prmA, Ribosomal protein L11 methyltransferase, Clostridioides difficile

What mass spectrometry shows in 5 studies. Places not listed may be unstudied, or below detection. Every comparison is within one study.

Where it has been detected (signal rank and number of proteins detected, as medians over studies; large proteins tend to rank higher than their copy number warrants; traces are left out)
* spores  #220 of 1100 (1 study)
* cultured cells (Clostridioides difficile with Agathobacter rectalis)  #460 of 1700 (1 study)
* cultured cells  #530 of 1600 (3 studies, 500 to 560)

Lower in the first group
* Clostridioides difficile ATCC 9689 cells grown in RCM medium in a transwell bottom chamber | co-culture with Bifidobacterium longum (separated by transwell membrane, 10 h) vs monoculture | 2.3× (n=4)